Slc6a19 Sodium-dependent neutral amino acid transporter B(0)AT1 in Rattus norvegicus

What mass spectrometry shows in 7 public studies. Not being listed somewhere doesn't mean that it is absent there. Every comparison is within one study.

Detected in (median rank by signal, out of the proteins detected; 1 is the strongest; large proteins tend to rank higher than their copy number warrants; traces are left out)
• kidney tubules [no. 580 of 5900 (1 study)]
• glomerulus [no. 820 of 6200 (1 study)]
• kidney [no. 680 of 4000 (6 studies, 420 to 920)]
• urine [no. 730 of 1900 (1 study)]

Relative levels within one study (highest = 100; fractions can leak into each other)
• kidney 100

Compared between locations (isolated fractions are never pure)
• kidney vs lung [Rattus norvegicus]: quantified only in kidney (n=8, technical repeats)
• kidney vs liver [Rattus norvegicus]: quantified only in kidney (n=3)
• lung vs kidney [Rattus norvegicus]: quantified only in kidney (n=4)